**Homo sapiens VMA22 – Vacuolar ATPase assembly protein VMA22 [Q96NT0]**

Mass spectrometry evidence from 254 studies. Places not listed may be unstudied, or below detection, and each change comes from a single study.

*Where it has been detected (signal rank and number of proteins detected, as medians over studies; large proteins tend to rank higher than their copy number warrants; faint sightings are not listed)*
pancreatic tumor epithelium | no. 930 of 3200 (1 study)
oral squamous cell carcinoma | no. 1200 of 4600 (1 study)
induced hepatocytes | no. 1700 of 5900 (1 study)
jejunal mucosa | no. 2000 of 6400 (1 study)
circulating osteoprogenitor cells | no. 1400 of 2900 (1 study)
microglia | no. 2200 of 7200 (1 study)
BeWo b30 cells | no. 1700 of 4000 (1 study)
monocyte-derived macrophages | no. 2300 of 5700 (6 studies, 1400 to 3900)
HEL cells | no. 2300 of 5500 (1 study)
hESC-derived organoids | no. 2600 of 7200 (1 study)
kidney organoids | no. 2100 of 4200 (1 study)
HMEC-1 cells | no. 1800 of 3300 (1 study)
VL-17A cells | no. 2500 of 6100 (1 study)
neutrophils | no. 1600 of 2500 (1 study)
SK-N-SH cells (Homo sapiens with Severe acute respiratory syndrome coronavirus 2) | no. 2200 of 4600 (1 study)
germinal vesicle oocytes | no. 2600 of 6000 (1 study)
PEO1 cells | no. 2700 of 6300 (1 study)
high-grade glioma | no. 2300 of 4600 (1 study)
OV231 cells | no. 2900 of 7200 (1 study)
2-cell embryo | no. 2800 of 6100 (1 study)
cardiac organoids | no. 2300 of 3900 (1 study)
mammary xenograft tumor (Homo sapiens with Mus musculus) | no. 3300 of 8100 (1 study)
CD4+ T cells | no. 3200 of 7700 (1 study)
WM239A cells | no. 3200 of 7200 (1 study)
granulosa cells | no. 2500 of 4600 (1 study)
stratum corneum | no. 2200 of 3500 (1 study)
Ramos cells | no. 3100 of 6700 (2 studies, 1800 to 4400)
CD8+ CAR-T cells | no. 3000 of 6400 (1 study)
KYSE-270 cells | no. 3500 of 8300 (1 study)
22Rv1 cells | no. 2900 of 5400 (4 studies, 2300 to 5100)
peripheral blood mononuclear cells | no. 3200 of 6600 (1 study)
right atrium | no. 2900 of 5300 (1 study)
valve interstitial cells | no. 3500 of 7600 (1 study)
left atrium | no. 2900 of 5300 (1 study)
kidney tubules | no. 2900 of 5000 (1 study)
EBC-1 cells | no. 2900 of 5000 (2 studies, 1400 to 4400)
COR-L24 cells | no. 3800 of 8500 (1 study)
craniopharyngioma | no. 2500 of 3600 (1 study)
astrocytes (Homo sapiens with Human immunodeficiency virus 1 with Severe acute respiratory syndrome coronavirus 2) | no. 3100 of 5600 (1 study)
iPSC-derived macrophages | no. 3300 of 6400 (2 studies, 2400 to 4300)
CD4+ CAR-T cells | no. 3000 of 5100 (1 study)
MD55A3 cells | no. 3700 of 7700 (1 study)
cultured adipocytes | no. 3300 of 6000 (1 study)
1BR3-hTERT cells | no. 3700 of 7400 (1 study)
astrocytes (Homo sapiens with Severe acute respiratory syndrome coronavirus 2) | no. 3200 of 5600 (1 study)
skin fibroblasts | no. 3700 of 7300 (2 studies, 2900 to 4500)
SU.86.86 cells | no. 3800 of 7900 (1 study)
BT-474 cells | no. 3800 of 7700 (2 studies, 3300 to 4300)
HT-1080 cells | no. 3100 of 5000 (1 study)
K562 cells | no. 3600 of 6900 (7 studies, 3500 to 5800)
NCI-H2030 cells | no. 3500 of 6200 (1 study)
colon organoids | no. 3700 of 6800 (1 study)
left ventricle | no. 3100 of 5000 (1 study)
SK-BR-3 cells | no. 3400 of 5700 (2 studies, 3300 to 3500)
retinal pigment epithelium | no. 3800 of 7100 (1 study)
embryonic stem cells | no. 3700 of 6900 (3 studies, 2000 to 4500)
cerebral organoids | no. 4000 of 7800 (1 study)
umbilical vein endothelial cells | no. 3600 of 6500 (1 study)
skin organoid epidermis | no. 3800 of 7100 (1 study)
T47D cells | no. 3400 of 5600 (3 studies, 2300 to 4600)
iPSC-derived cardiomyocytes | no. 4300 of 8800 (2 studies, 3900 to 4600)
bone marrow mesenchymal stromal cells | no. 3500 of 5800 (1 study)
LGG275 astrocytoma cells | no. 3300 of 5300 (1 study)
neural stem cells | no. 4200 of 8400 (2 studies, 3900 to 4500)
RKO cells | no. 3900 of 7300 (1 study)
pancreatic neuroendocrine neoplasm | no. 3900 of 7000 (1 study)
SH-SY5Y cells | no. 4200 of 8200 (6 studies, 2600 to 6200)
SW480 cells | no. 4100 of 7700 (4 studies, 3300 to 5100)
THP-1 macrophages | no. 3500 of 5600 (1 study)
fibroblasts | no. 4100 of 7600 (1 study)
N/TERT-1 keratinocytes | no. 3900 of 6900 (1 study)
HepG2 cells | no. 4300 of 8200 (7 studies, 3000 to 6500)
ERα-CALUX cells | no. 3300 of 4700 (1 study)
MDA-MB-231 cells | no. 4300 of 7800 (2 studies, 4200 to 4300)
head and neck squamous cell carcinoma tumor | no. 4600 of 9200 (1 study)
AGS cells | no. 3900 of 6500 (2 studies, 3300 to 4500)
intestinal organoid monolayers (Homo sapiens with microbial community) | no. 3900 of 6300 (1 study)
SW620 cells | no. 4100 of 7200 (1 study)
astrocytes | no. 3700 of 5600 (1 study)
organotypic epidermis | no. 4000 of 6700 (1 study)
ovarian tumor | no. 4400 of 8100 (2 studies, 2700 to 6200)
HEK293 cells | no. 4300 of 7700 (9 studies, middle half 3800 to 5000)
OVCAR-3 cells | no. 4600 of 8700 (2 studies, 3700 to 5500)
breast tumor | no. 4100 of 6700 (1 study)
SK-MEL-28 cells | no. 4200 of 7000 (2 studies, 1700 to 6600)
iPSC-derived microglia | no. 4100 of 6700 (2 studies, 3500 to 4600)
PANC-1 cells | no. 4000 of 6600 (3 studies, 3800 to 4700)
LNCaP cells | no. 4400 of 7800 (2 studies, 4200 to 4600)
MOLT-4 cells | no. 3900 of 6100 (1 study)
induced neurons | no. 4700 of 8700 (2 studies, 4000 to 5300)
iPSC-derived dopaminergic neurons | no. 4700 of 8800 (1 study)
colon cancer cells | no. 3900 of 6100 (1 study)
leukemic stem/progenitor cells | no. 4500 of 7800 (1 study)
MCF-7 cells | no. 4300 of 7300 (12 studies, middle half 3500 to 4700)
dermal fibroblasts | no. 4200 of 6700 (2 studies, 3100 to 5200)
Jurkat cells | no. 4000 of 6200 (5 studies, 1700 to 5700)
intestinal organoid monolayers | no. 4000 of 6300 (1 study)
Caco-2 cells | no. 4000 of 6300 (2 studies, 3100 to 5000)
blood outgrowth endothelial cells | no. 4600 of 8300 (1 study)
Flp-In 293 cells | no. 4500 of 7700 (1 study)
Caco-2 cells (Homo sapiens with Severe acute respiratory syndrome coronavirus 2) | no. 4000 of 6100 (2 studies, 2900 to 5100)
A549 cells (Homo sapiens with Influenza A virus) | no. 3800 of 5600 (3 studies, 2400 to 5400)
HEK293T cells | no. 4200 of 6700 (8 studies, middle half 3800 to 5200)
EA.hy926 cells | no. 4600 of 7900 (2 studies, 4400 to 4800)
Huh7 cells | no. 4900 of 9000 (4 studies, 3400 to 5700)
cardiac endothelial cells | no. 4800 of 8400 (1 study)
A549 cells | no. 4600 of 7700 (10 studies, middle half 3700 to 5200)
PC-3 cells | no. 4500 of 7500 (4 studies, 2600 to 4800)
aortic endothelial cells | no. 4900 of 8600 (1 study)
kidney endothelial cells | no. 4900 of 8500 (1 study)
prostate cancer cells | no. 5200 of 9600 (1 study)
IMR-90 cells | no. 4600 of 7500 (1 study)
H441 cells | no. 4700 of 7700 (2 studies, 4200 to 5100)
OV81.2 cells | no. 4500 of 7200 (1 study)
RCC4 cells | no. 4200 of 6300 (1 study)
NB4 cells | no. 4100 of 6000 (1 study)
HCT116 cells | no. 4200 of 6300 (5 studies, 4100 to 5700)
Mono-Mac-6 cells | no. 4100 of 6000 (1 study)
HMy2.C1R cells | no. 4700 of 7700 (1 study)
GAMG cells | no. 4600 of 7400 (1 study)
Calu-3 cells | no. 4700 of 7400 (2 studies, 4600 to 4700)
induced pluripotent stem cells | no. 4800 of 7900 (8 studies, middle half 4700 to 5200)
T-REx-293 cells | no. 5100 of 8900 (1 study)
LM2 cells | no. 4700 of 7400 (1 study)
fibroblasts (Homo sapiens with human cytomegalovirus) | no. 4400 of 6600 (1 study)
proximal tubular epithelial cells | no. 4400 of 6400 (1 study)
1321N1 cells | no. 5700 of 11000 (1 study)
mobilized peripheral blood CD34+ cells | no. 5000 of 8300 (1 study)
brain endothelial cells | no. 5100 of 8500 (1 study)
HT-29 cells | no. 5400 of 9400 (2 studies, 4800 to 5900)
SKOV3-IP1 cells | no. 4400 of 6300 (1 study)
melanoma | no. 4800 of 7300 (1 study)
Calu-3 cells (Homo sapiens with Severe acute respiratory syndrome coronavirus 2) | no. 4800 of 7500 (2 studies, 4600 to 5000)
BT-20 cells | no. 5000 of 8100 (1 study)
liver endothelial cells | no. 5100 of 8400 (1 study)
lung endothelial cells | no. 5200 of 8500 (1 study)
pancreatic tumor | no. 5100 of 8200 (2 studies, 4500 to 5700)
mesenchymal stem cells | no. 4600 of 6800 (1 study)
QBI-293 cells | no. 4700 of 7000 (1 study)
SNU-423 cells | no. 4600 of 6600 (1 study)
HaCaT cells | no. 5400 of 9000 (2 studies, 5200 to 5500)
DAOY cells | no. 4800 of 7000 (1 study)
colorectal tumor | no. 5700 of 10000 (1 study)
AsPC-1 cells | no. 4700 of 6700 (1 study)
MCF10A cells | no. 4900 of 7400 (3 studies, 3500 to 5600)
Merkel cell carcinoma xenograft tumor (Homo sapiens with Mus musculus) | no. 5900 of 11000 (1 study)
HUVEC | no. 5300 of 8500 (3 studies, 4200 to 5500)
mesangial cells | no. 4800 of 6800 (1 study)
HFFF-TERT fibroblasts (Homo sapiens with human cytomegalovirus) | no. 4900 of 7300 (1 study)
gastric cancer cell lines | no. 5100 of 7500 (1 study)
endothelial colony forming cells | no. 5300 of 8300 (1 study)
TT cells | no. 5300 of 8100 (1 study)
DLD-1 cells | no. 5700 of 9300 (2 studies, 5100 to 6200)
cultured cancer cells | no. 5400 of 8300 (1 study)
U2OS cells | no. 5400 of 8300 (2 studies, 4100 to 6700)
cholangiocytes | no. 5100 of 7500 (1 study)
U937 cells | no. 5100 of 7300 (1 study)
MIA PaCa-2 cells | no. 5500 of 8600 (1 study)
HAP1 cells | no. 5200 of 7600 (5 studies, 4100 to 6400)
MDA-MB-468 cells | no. 5500 of 8200 (2 studies, 3700 to 7300)
SW1463 cells | no. 5700 of 8600 (1 study)
HFFF-TERT fibroblasts (Homo sapiens with Human betaherpesvirus 5) | no. 5400 of 7800 (1 study)
prefrontal cortex | no. 5700 of 8500 (1 study)
LP-1 cells | no. 5700 of 8100 (1 study)
trophectoderm-like cells | no. 5900 of 8600 (1 study)
embryoid bodies | no. 6200 of 9500 (1 study)
foreskin fibroblasts | no. 6200 of 9000 (1 study)
SNU-C5 cells (Homo sapiens with Escherichia coli) | no. 6300 of 9100 (1 study)
NCI-H660 cells | no. 6500 of 9500 (1 study)
LS180 cells | no. 7600 of 11000 (1 study)

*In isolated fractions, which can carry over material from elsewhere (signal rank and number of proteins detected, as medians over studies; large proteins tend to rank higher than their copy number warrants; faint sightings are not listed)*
NB-EBC1 cells, plasma membrane | no. 750 of 5000 (1 study)

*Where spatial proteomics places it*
endoplasmic reticulum | Flp-In 293 cells, liver, HEK293 cells, SGBS adipocytes, THP-1 cells
endoplasmic reticulum, including peroxisome | HCC827 cells, NCI-H322 cells

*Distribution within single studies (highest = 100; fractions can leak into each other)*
SK-MEL-3 cells 100, SK-MEL-1 cells 64, G-361 cells 53, SH-4 cells 46, down to A375 cells 12
NALM-16 cells 100, COG-LL-355h cells 90, COG-LL-332h cells 90, BE-13 cells 88, down to LC4-1 cells 45
KYSE-270 cells 100, COR-L24 cells 95, SU.86.86 cells 78, TT cells 32
Caco-2 cells membranes 100, PNT2 cells membranes 35, SK-BR-3 cells membranes 35
SNU-182 cells 100, PLC/PRF/5 cells 97, HLE cells 75, PH5CH hepatocytes 60, down to Huh7 cells 26
SNU-182 cells 100, PLC/PRF/5 cells 97, HLE cells 75, PH5CH cells 60, down to PH5CM-LTb1 cells 24
fractions of neural stem cells: cytosol 100, whole 87, nucleus 44

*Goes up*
22Rv1 prostate cancer cells vs benign RWPE-1 cells, both in MEM, in human 22Rv1 prostate cancer cells vs human RWPE-1 benign prostate epithelial cells: 1.7-fold (n=3)
vemurafenib (24 h) vs untreated, in human A375 melanoma cells: 1.6-fold (n=3)
SARS-CoV-2 infection vs mock, in primary human brain astrocytes cultured from healthy cortical tissue: 1.5-fold (n=3)
HIV-1 and SARS-CoV-2 co-infection vs mock, in primary human brain astrocytes cultured from healthy cortical tissue: 1.4-fold (n=3)
embryoid body differentiation vs undifferentiated stem cells, in embryoid bodies differentiated from human HS980 embryonic stem cells vs human HS980 embryonic stem cells: 1.3-fold (n=3)
ATP5MG-tFT expression vs no fusion protein, in human HEK293 Flp-In T-REx cells: quantified only in ATP5MG-tFT (n=4)
chronic heat stress 39 °C for 1 day vs 37 °C, wild type, in human HEK293T cells: 1.6-fold (n=3)
chronic heat stress 39 °C for 4 days vs 37 °C, wild type, in human HEK293T cells: 1.5-fold (n=3)
MLN4924 vs DMSO in complete medium, in human HEK293T cells: 1.8-fold (n=4)
HCMV infection (72 h) vs mock, in ZAP knockout cells, in human HFF-1 foreskin fibroblasts: 2.1-fold (n=4)
FAM134A/B/C, TEX264 and CCPG1 quintuple knockout vs wild type, in day-12 induced neurons derived from human H9 embryonic stem cells: 1.4-fold (n=3)
day 10 of neuronal differentiation vs undifferentiated iPSCs, in human KOLF2.1J iPSCs differentiated into neurons in culture: 1.7-fold (n=5)
day 7 of differentiation vs day 0 iPSCs, in human Ff-I01 iPSCs differentiated into hepatocyte-like cells in 2D culture: 3.1-fold (n=3)
day 9 of differentiation vs day 0 iPSCs, in human Ff-I01 iPSCs differentiated into hepatocyte-like cells in 2D culture: 2.5-fold (n=3)
day 11 of differentiation vs day 0 iPSCs, in human Ff-I01 iPSCs differentiated into hepatocyte-like cells in 2D culture: 2.5-fold (n=3)
day 13 of differentiation vs day 0 iPSCs, in human Ff-I01 iPSCs differentiated into hepatocyte-like cells in 2D culture: 2.5-fold (n=3); this study has 2 more such comparisons
apical-out suspension culture vs Matrigel culture, both in differentiation medium for 6 days, in human jejunal enteroids derived from adult stem cells: 3.2-fold (n=4)
LNCaP prostate cancer cells vs benign RWPE-1 cells, both in MEM, in human LNCaP prostate cancer cells vs human RWPE-1 benign prostate epithelial cells: 2.5-fold (n=3)
doxycycline-induced CDS2 knockout vs DMSO vehicle, in human OMM2.5 uveal melanoma cells expressing Cas9 with a doxycycline-inducible CDS2 sgRNA: 1.6-fold (n=3)
500 nM brequinar (7 days) vs DMSO, in human PaTu-8902 pancreatic cancer cells: 1.5-fold (n=3)
5 uM brequinar (7 days) vs DMSO, in human PaTu-8902 pancreatic cancer cells: 1.5-fold (n=3)
long-term zinc treatment vs untreated, in human PC-3 prostate cancer cells: 1.8-fold (n=3)
PC3 prostate cancer cells vs benign RWPE-1 cells, both in MEM, in human PC3 prostate cancer cells vs human RWPE-1 benign prostate epithelial cells: 2.7-fold (n=3)
day 18 vs day 0 of neuronal induction, 2D culture, in human ReNcell neural stem cells differentiated into neurons: 1.7-fold (n=2)
10 µM TBBPS vs DMSO (4 days), in in vitro differentiated human SGBS adipocytes: 2.4-fold (n=4)
10 µM TCBPS vs DMSO (4 days), in in vitro differentiated human SGBS adipocytes: 2-fold (n=4)
rosiglitazone vs DMSO (8 days), in in vitro differentiated human SGBS adipocytes: 2-fold (n=3)
10 µM TBBPS vs DMSO (8 days), in in vitro differentiated human SGBS adipocytes: 2.5-fold (n=4)
10 µM TCBPS vs DMSO (8 days), in in vitro differentiated human SGBS adipocytes: 2.3-fold (n=4)
heterozygous USP7 knockout vs wild type, undifferentiated, in human SH-SY5Y neuroblastoma cells: 1.6-fold (n=3)
differentiated vs undifferentiated, wild type, in human SH-SY5Y neuroblastoma cells: 1.8-fold (n=3)
MZ1-resistant vs parental, in human SUM159 breast cancer cells: 1.6-fold (n=4)
TBXT-inhibiting DARPin D4 vs control DARPin E3_5, both with non-targeting sgRNA, in human UM-Chor1 chordoma cells expressing Cas9: 1.8-fold (n=3)

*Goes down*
TGS1 knockdown vs control shRNA, in human acute myeloid leukaemia cells: 1.6-fold (n=3)
conversion into adipocyte-like cells vs non-converted fibroblasts, in normal human dermal fibroblasts cultured in vitro: 2.2-fold (n=6)
GC7 vs untreated, in human DU145 prostate cancer cells: quantified only in DU145 control (n=3)
BI03058451 (1 µM, 24 h) vs DMSO, in human HEK293 cells: 2-fold (n=3)
cycloheximide (100 µg/ml, 24 h) vs DMSO, in human HEK293 cells: 1.9-fold (n=3)
CC-885 (1 µM, 24 h) vs DMSO, in human HEK293 cells: 1.7-fold (n=3)
KSFM vs MEM culture medium in RWPE-1 cells, in human RWPE-1 benign prostate epithelial cells: 2.2-fold (n=3)

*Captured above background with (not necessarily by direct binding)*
wild-type HA-N-MYC pull-down vs control pull-down, in anti-HA pull-downs from human HEK293 cells: 2.7-fold (n=2)
ER-tag anti-HA IP vs control-tag IP, in human HEK293T cells expressing EMC3-mScarlet epitope-tag constructs: quantified only in ER IP (n=3)
Env BioID vs negative control, in BioID proximity-labelled proteins from human T-REx HEK293 cells: 7.4-fold (n=4)
NS2A BioID vs negative control, in BioID proximity-labelled proteins from human T-REx HEK293 cells: 9.1-fold (n=3)
NS4A BioID vs negative control, in BioID proximity-labelled proteins from human T-REx HEK293 cells: 9.8-fold (n=4)

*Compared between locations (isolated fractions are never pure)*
late vs early endosomes, infected without amphotericin B, in Homo sapiens A549 cells: 1.5-fold lower (n=3)
membrane/organelle fraction vs cytosol, resting cells, in Homo sapiens CD4+ T cells: 1.9-fold higher (n=3)
100,000 g pellet vs 10,000 g pellet, in extracellular vesicles from conditioned medium of human Jurkat cells: quantified only in 10K pellet (n=3)
nucleus vs whole cell input, in human neural stem cells: 2-fold lower (n=4)
nucleus vs cytosol, in human neural stem cells: 2.2-fold lower (n=4)
fibroblast-like synoviocytes vs mesenchymal stromal cells, in Homo sapiens: 2.2-fold lower (n=5)